Cricetulus griseus Laminin receptor (Rpsa)

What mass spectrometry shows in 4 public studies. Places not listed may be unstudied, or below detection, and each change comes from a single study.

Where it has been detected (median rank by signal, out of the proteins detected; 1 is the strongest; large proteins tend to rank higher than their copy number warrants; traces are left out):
  V79 cells  #17 of 2200 (1 study)
  CHO cells  #87 of 1100 (1 study)
  CHO-K1 cells  #140 of 820 (2 studies, 20 to 260)

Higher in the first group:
  late death phase vs logarithmic phase — CHO-K1 suspension cells from bioreactor cultures — 5.6x (n=2)

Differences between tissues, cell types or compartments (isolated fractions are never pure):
  small extracellular vesicles vs soluble host cell protein, late death phase — Cricetulus griseus CHO-K1 cells — quantified only in EV late death (n=2)